**TG 22:2_38:3**

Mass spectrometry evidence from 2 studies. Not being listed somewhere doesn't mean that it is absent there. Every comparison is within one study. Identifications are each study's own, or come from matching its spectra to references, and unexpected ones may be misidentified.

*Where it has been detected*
  liver (Mus musculus); 1 study
  liver tumor (Mus musculus); 1 study

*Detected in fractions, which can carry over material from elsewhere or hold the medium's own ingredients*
  SH-SY5Y cells, endolysosomes (Homo sapiens); 1 study

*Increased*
  high fat diet vs control diet, both PBS injected — liver of adult male C57BL/6N mice — 6.4× (n=4)